**Drosophila melanogaster Cam (Calmodulin) [P62152]**

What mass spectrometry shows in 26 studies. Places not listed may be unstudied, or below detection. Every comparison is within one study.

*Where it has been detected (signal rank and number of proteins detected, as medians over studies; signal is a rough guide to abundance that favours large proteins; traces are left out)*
  testis: #49 of 5700 (1 study)
  preblastoderm embryo extract: #110 of 2500 (1 study)
  head: #160 of 4600 (4 studies, 79 to 600)
  prepupa: #200 of 6900 (1 study)
  whole body: #140 of 3100 (3 studies, 94 to 1300)
  embryo: #110 of 1600 (1 study)
  larva: #260 of 5100 (2 studies, 180 to 330)
  S2 cells (Drosophila melanogaster with Cricket paralysis virus): #160 of 1400 (1 study)
  S2 cells: #170 of 1400 (1 study)
  flight muscle: #280 of 2200 (1 study)
  female reproductive tract: #350 of 1700 (1 study)
  midgut: #440 of 1400 (3 studies, 88 to 730)
  male accessory gland: #590 of 1500 (1 study)
  S2R+ cells: #1000 of 4200 (1 study)

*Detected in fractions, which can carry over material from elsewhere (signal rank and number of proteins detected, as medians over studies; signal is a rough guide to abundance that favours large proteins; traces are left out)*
  Kc167 cells, nucleus: #130 of 3600 (1 study)
  embryo, nucleus: #140 of 3600 (1 study)
  L2-4 cells, membranes: #220 of 3900 (1 study)
  L2-4 cells, cytoplasm: #300 of 3300 (1 study)
  S2 cells, lipid droplets: #420 of 4100 (1 study)
  L2-4 cells, chromatin: #390 of 3400 (1 study)
  L2-4 cells, soluble nuclear extract: #420 of 3800 (1 study)
  L2-4 cells, final pellet: #400 of 3300 (1 study)
  ovarian somatic cells, chromatin: #190 of 690 (1 study)
  brain, mitochondria: #390 of 2000 (1 study)

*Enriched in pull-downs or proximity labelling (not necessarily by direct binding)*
  cytosolic V5-TurboID vs lacZ without TurboID, in NeutrAvidin pull-downs of biotinylated proteins from fat body of Drosophila melanogaster larvae 6 h after wing imaginal disc ablation: quantified only in cytosolic V5-TurboID (n=3)
  anti-RPII215 IP vs control IgG IP, untreated cells, in immunoprecipitates from Drosophila melanogaster S2 cells: 3.9x (n=6)